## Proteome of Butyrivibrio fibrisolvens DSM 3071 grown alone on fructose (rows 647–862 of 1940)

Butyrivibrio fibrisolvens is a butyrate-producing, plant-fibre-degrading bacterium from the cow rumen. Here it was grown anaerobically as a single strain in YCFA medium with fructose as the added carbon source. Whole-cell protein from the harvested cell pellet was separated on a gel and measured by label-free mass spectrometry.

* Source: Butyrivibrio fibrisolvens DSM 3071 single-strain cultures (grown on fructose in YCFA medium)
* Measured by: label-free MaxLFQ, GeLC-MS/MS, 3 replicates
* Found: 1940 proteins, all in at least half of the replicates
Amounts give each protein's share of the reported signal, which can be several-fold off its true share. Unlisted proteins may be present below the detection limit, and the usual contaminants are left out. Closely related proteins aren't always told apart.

Gene or accession	Description	Amount (%)
SHI28908.1	hypothetical protein SAMN02745229_02806	0.02
SHI18773.1	hypothetical protein SAMN02745229_01972	0.02
SHI59518.1	NusB antitermination factor	0.02
SHI59259.1	small subunit ribosomal protein S15	0.02
SHI72841.1	serine O-acetyltransferase	0.02
SHI15235.1	septum site-determining protein MinC	0.02
SHI12994.1	UDPglucose 6-dehydrogenase	0.02
SHI20028.1	branched-chain amino acid transport system ATP-binding protein	0.02
SHI80385.1	hypothetical protein SAMN02745229_03658	0.02
SHI17832.1	UDP-N-acetylglucosamine 1-carboxyvinyltransferase	0.02
SHI20000.1	Uncharacterized conserved protein, contains tandem ACT domains	0.02
SHI77936.1	F-type H+-transporting ATPase subunit gamma	0.02
SHI31646.1	UDP-4-amino-4,6-dideoxy-N-acetyl-beta-L-altrosamine transaminase	0.02
SHI15347.1	purine-binding chemotaxis protein CheW	0.02
SHI82930.1	Glycosyl hydrolases family 43	0.02
SHI49591.1	acyl carrier protein	0.02
SHI04653.1	replicative DNA helicase	0.02
SHI46249.1	glutamine synthetase	0.02
SHH12823.1	oligopeptide transport system permease protein	0.02
SHH58004.1	L-serine dehydratase	0.02
SHI94361.1	diamine N-acetyltransferase	0.019
SHI82102.1	ribose transport system ATP-binding protein	0.019
SHI53463.1	F-type H+-transporting ATPase subunit delta	0.019
SHI20070.1	dipeptidase	0.019
SHJ04735.1	glutamate-5-semialdehyde dehydrogenase	0.019
SHH68480.1	galactokinase	0.019
SHI28493.1	carbon storage regulator, CsrA	0.019
SHI15336.1	chemotaxis protein CheC	0.019
SHH94686.1	hypothetical protein SAMN02745229_01284	0.019
SHI18868.1	GAF domain-containing protein	0.019
SHI04549.1	ribose 5-phosphate isomerase B	0.019
SHI80460.1	putative ABC transport system ATP-binding protein	0.019
SHI23138.1	DNA gyrase subunit A	0.019
SHH70154.1	hypothetical protein SAMN02745229_00868	0.019
SHH48654.1	L-threonine aldolase	0.019
SHJ03046.1	tagaturonate reductase	0.019
SHI05075.1	NAD-dependent deacetylase	0.018
SHI40354.1	Trp operon repressor family	0.018
SHI13319.1	Coenzyme PQQ synthesis protein D (PqqD)	0.018
SHI79021.1	Protein N-acetyltransferase, RimJ/RimL family	0.018
SHI13950.1	[FeFe] hydrogenase, group B1/B3	0.018
SHI25453.1	glutamate N-acetyltransferase	0.018
SHH14493.1	hypothetical protein SAMN02745229_00347	0.018
SHH43197.1	TIGR03943 family protein	0.018
SHI12961.1	hydrogenase expression/formation protein HypE	0.018
SHH44155.1	Radical SAM superfamily enzyme, MoaA/NifB/PqqE/SkfB family	0.018
SHI85472.1	hypothetical protein SAMN02745229_03740	0.018
SHI38394.1	ABC-type glycerol-3-phosphate transport system, substrate-binding protein	0.018
SHI18631.1	GTP cyclohydrolase I	0.018
SHI21804.1	Acetyltransferase (GNAT) family protein	0.018
SHH69707.1	protein of unknown function	0.018
SHI03142.1	Radical SAM superfamily enzyme YgiQ, UPF0313 family	0.018
SHI20554.1	hypothetical protein SAMN02745229_02067	0.018
SHI21824.1	L-amino acid N-acyltransferase YncA	0.018
SHI84330.1	transcriptional regulator, TetR family	0.017
SHI23010.1	cell division protein ZapA	0.017
SHI28895.1	type III pantothenate kinase	0.017
SHI27734.1	PH domain-containing protein	0.017
SHI89980.1	SecD/SecF fusion protein	0.017
SHH04764.1	iron (metal) dependent repressor, DtxR family	0.017
SHH48930.1	alcohol dehydrogenase	0.017
SHI11792.1	RNA polymerase primary sigma factor	0.017
SHI11636.1	Negative regulator of genetic competence, sporulation and motility	0.017
SHH88436.1	protein of unknown function	0.017
SHI25459.1	N-acetylglutamate kinase	0.017
SHI92127.1	molecular chaperone Hsp33	0.017
SHI59941.1	DNA repair protein RecN (Recombination protein N)	0.017
SHH83816.1	hypothetical protein SAMN02745229_00950	0.017
SHI24452.1	indolepyruvate ferredoxin oxidoreductase alpha subunit	0.017
SHI24196.1	alanine racemase	0.017
SHI84278.1	shikimate kinase	0.017
SHI15672.1	transcriptional pleiotropic repressor	0.017
SHI93411.1	Glycosyl hydrolase family 67 N-terminus	0.017
SHI32867.1	hypothetical protein SAMN02745229_02916	0.017
SHI11772.1		0.017
SHI21850.1	Endo-1,4-beta-xylanase, GH35 family	0.017
SHI76470.1	Predicted oxidoreductase of the aldo/keto reductase family	0.017
SHH42051.1	zinc-ribbon domain-containing protein	0.016
SHH85041.1	LacI family transcriptional regulator	0.016
SHI27048.1	small subunit ribosomal protein S17	0.016
SHI18616.1	dihydroneopterin aldolase / 2-amino-4-hydroxy-6-hydroxymethyldihydropteridine diphosphokinase	0.016
SHI39675.1	Formiminotetrahydrofolate cyclodeaminase	0.016
SHI15774.1	mannonate dehydratase	0.016
SHH53460.1	hypothetical protein SAMN02745229_00605	0.016
SHI15765.1	fructuronate reductase	0.016
SHI22963.1	Holliday junction DNA helicase subunit RuvA	0.016
SHI96412.1	Membrane protease subunit, stomatin/prohibitin family, contains C-terminal Zn-ribbon domain	0.016
SHH90585.1	4-methyl-5(b-hydroxyethyl)-thiazole monophosphate biosynthesis	0.016
SHI05006.1	small subunit ribosomal protein S18	0.016
SHH03514.1	phosphate starvation-inducible protein PhoH	0.016
SHI46663.1	Uncharacterized conserved protein YgiM, contains N-terminal SH3 domain, DUF1202 family	0.016
SHI28422.1	hypothetical protein SAMN02745229_02757	0.016
SHJ01198.1	DNA-binding transcriptional regulator, LysR family	0.016
SHH68513.1	fructokinase	0.016
SHI28500.1	flagellar assembly factor FliW	0.016
SHH58324.1	Enterochelin esterase	0.016
SHH69892.1	N-carbamoylputrescine amidase	0.016
SHI69501.1	SCP-2 sterol transfer family protein	0.016
SHI23218.1	imidazoleglycerol-phosphate dehydratase	0.016
SHI26040.1	PH domain-containing protein	0.015
SHI20696.1	thiamine biosynthesis protein ThiI	0.015
SHI28655.1	GDSL-like Lipase/Acylhydrolase family protein	0.015
SHI31071.1	dTDP-4-amino-4,6-dideoxygalactose transaminase	0.015
SHI13586.1	DNA helicase-2 / ATP-dependent DNA helicase PcrA	0.015
SHI77997.1	F-type H+-transporting ATPase subunit b	0.015
SHI93876.1	endoglucanase	0.015
SHI18719.1	Endo-1,4-beta-xylanase, GH35 family	0.015
SHI36343.1	RNA methyltransferase, TrmH family	0.015
SHJ10832.1	probable phosphoglycerate mutase	0.015
SHH89950.1	small GTP-binding protein domain-containing protein	0.015
SHI31614.1	mannose-1-phosphate guanylyltransferase	0.015
SHI23204.1	ATP phosphoribosyltransferase	0.015
SHH88659.1	tRNA-2-methylthio-N6-dimethylallyladenosine synthase	0.015
SHI13843.1	hypothetical protein SAMN02745229_01651	0.015
SHI21856.1	Acetyltransferase (GNAT) family protein	0.015
SHI92164.1	diaminopimelate epimerase	0.015
SHI77702.1	zinc-ribbon domain-containing protein	0.015
SHI73007.1	Nucleoside-diphosphate-sugar epimerase	0.015
SHI20431.1	flagellar operon protein TIGR03826	0.015
SHI26288.1	hypothetical protein SAMN02745229_02551	0.015
SHH48159.1	16S rRNA processing protein RimM	0.015
SHH68815.1	3-methyl-2-oxobutanoate hydroxymethyltransferase	0.015
SHH94402.1	carbamoyl-phosphate synthase large subunit	0.015
SHI25025.1	Transcriptional regulator, contains XRE-family HTH domain	0.015
SHH82358.1	glutamine amidotransferase	0.015
SHI21902.1	alpha-glucosidase	0.015
SHI50256.1	glutamate racemase	0.014
SHI53044.1	hypothetical protein SAMN02745229_03236	0.014
SHH13842.1	cystathione beta-lyase	0.014
SHI92452.1	hypothetical protein SAMN02745229_03847	0.014
SHI20707.1	cysteine desulfurase	0.014
SHH83031.1	aspartate carbamoyltransferase regulatory subunit	0.014
SHH03451.1	probable rRNA maturation factor	0.014
SHH04060.1	Uncharacterized protein, UPF0160 family	0.014
SHH88205.1	dUTP pyrophosphatase	0.014
SHI24093.1	SSU ribosomal protein S21P	0.014
SHH53662.1	3-dehydroquinate dehydratase	0.014
SHH57962.1	Galactose mutarotase	0.014
SHI73170.1	CDP-glycerol glycerophosphotransferase	0.014
SHI61891.1	L-ribulose-5-phosphate 4-epimerase	0.014
SHI27143.1	small subunit ribosomal protein S11	0.014
SHH46465.1	L-rhamnose isomerase	0.014
SHI22010.1	Putative adhesin	0.014
SHI18686.1	alpha-galactosidase	0.014
SHI89870.1	uncharacterized protein SAMN02745229_03801	0.014
SHI11709.1	LPXTG-motif cell wall anchor domain-containing protein/fimbrial isopeptide formation D2 domain-containing protein	0.014
SHI88619.1	UDP-N-acetylglucosamine 2-epimerase (non-hydrolysing)	0.014
SHH14251.1	hypothetical protein SAMN02745229_00341	0.014
SHI03297.1	UDP-glucose 4-epimerase	0.014
SHH03040.1	preprotein translocase subunit YajC	0.014
SHI71951.1	Listeria/Bacterioides repeat-containing protein, partial	0.014
SHI58799.1	ribosome maturation factor RimP	0.014
SHH48863.1	glycerol-3-phosphate dehydrogenase (NAD(P)+)	0.014
SHI39334.1	ABC-2 type transport system ATP-binding protein	0.014
SHH94044.1	probable phosphoglycerate mutase	0.014
SHI15130.1	hypothetical protein SAMN02745229_01676	0.014
SHI22002.1	EDD domain protein, DegV family	0.014
SHH47680.1	ribonuclease-3	0.013
SHH67655.1	beta-glucosidase	0.013
SHI19987.1	LacI family transcriptional regulator	0.013
SHI40667.1	uncharacterized protein, YigZ family	0.013
SHI15188.1	DNA-binding transcriptional regulator, MarR family	0.013
SHI80781.1	MoxR-like ATPase	0.013
SHI28314.1	Methyltransferase domain-containing protein	0.013
SHI26989.1	23S rRNA (cytosine1962-C5)-methyltransferase	0.013
SHI11162.1	protein-tyrosine phosphatase	0.013
SHI55519.1	Ig-like domain (group 3)	0.013
SHI82234.1	hypothetical protein SAMN02745229_03689	0.013
SHI17562.1	ribonuclease Z	0.013
SHI25959.1	1,4-alpha-glucan branching enzyme	0.013
SHI58950.1	Ribosomal protein L7Ae	0.013
SHI38237.1	4-O-beta-D-mannosyl-D-glucose phosphorylase	0.013
SHI28357.1	Ig-like domain (group 2)	0.013
SHI20021.1	branched-chain amino acid transport system ATP-binding protein	0.013
SHH69790.1	ribulose-phosphate 3-epimerase	0.013
SHH02998.1	3-isopropylmalate dehydrogenase	0.013
SHI98268.1	GTP-binding protein	0.013
SHH43655.1	GTP-binding protein LepA	0.013
SHI25986.1	nitrogen fixation protein NifU	0.013
SHI12984.1	Polysaccharide pyruvyl transferase	0.013
SHH47553.1	large subunit ribosomal protein L32	0.013
SHI28872.1	ornithine carbamoyltransferase	0.013
SHI58378.1	undecaprenyl diphosphate synthase	0.013
SHH04490.1	2-phosphosulfolactate phosphatase	0.013
SHI23363.1	ribosome-associated protein	0.013
SHI20575.1	hypothetical protein SAMN02745229_02069	0.013
SHI25388.1	peptide chain release factor 1	0.013
SHI17648.1	raffinose/stachyose/melibiose transport system permease protein	0.013
SHH90035.1	Cellulose binding domain-containing protein	0.013
SHI56021.1	DNA gyrase subunit A	0.013
SHI20865.1	DNA polymerase-3 subunit gamma/tau	0.012
SHI26057.1	CubicO group peptidase, beta-lactamase class C family	0.012
SHI28057.1	Macrophage migration inhibitory factor (MIF)	0.012
SHH85416.1	Sugar phosphate isomerase/epimerase	0.012
SHI13895.1	hypothetical protein SAMN02745229_01656	0.012
SHI13035.1	hypothetical protein SAMN02745229_01584	0.012
SHI32701.1	radical SAM additional 4Fe4S-binding SPASM domain-containing protein	0.012
SHH02883.1	acetolactate synthase, large subunit	0.012
SHI21747.1	2-enoate reductase	0.012
SHJ02465.1	hypothetical protein SAMN02745229_03990	0.012
SHI28051.1	peptide deformylase	0.012
SHH42638.1	DNA polymerase I	0.012
SHI28631.1	peptidyl-tRNA hydrolase, PTH1 family	0.012
SHH10975.1	Acetyltransferase (GNAT) family protein	0.012
SHJ06878.1	Acetyltransferase (GNAT) family protein	0.012
SHI23062.1	Uncharacterized spore protein YtfJ	0.012
SHI34596.1	Guanylate kinase	0.012
SHI18782.1	hypothetical protein SAMN02745229_01973	0.012
SHI46116.1	D-methionine transport system ATP-binding protein	0.012
SHI15088.1	RNA polymerase primary sigma factor	0.012
SHI24366.1	DNA-binding transcriptional regulator, GntR family	0.012
SHI15286.1	hypothetical protein SAMN02745229_01690	0.012
SHJ06669.1	Helix-turn-helix domain-containing protein	0.012
SHI42343.1	oligopeptide transport system ATP-binding protein	0.012
SHH69680.1	hypothetical protein SAMN02745229_00849	0.012
SHJ10340.1	ATP-binding cassette, subfamily B	0.012